**Glycine max Starch synthase, chloroplastic/amyloplastic (GLYMA_13G062700) [K7LXH7]**

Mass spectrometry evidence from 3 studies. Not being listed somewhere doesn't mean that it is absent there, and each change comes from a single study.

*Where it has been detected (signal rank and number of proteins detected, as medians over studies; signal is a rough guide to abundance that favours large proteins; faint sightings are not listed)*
- alternative protein food  rank 2100 of 4300 (1 study)
- leaf  rank 4100 of 7200 (1 study)
- root  rank 3600 of 5500 (1 study)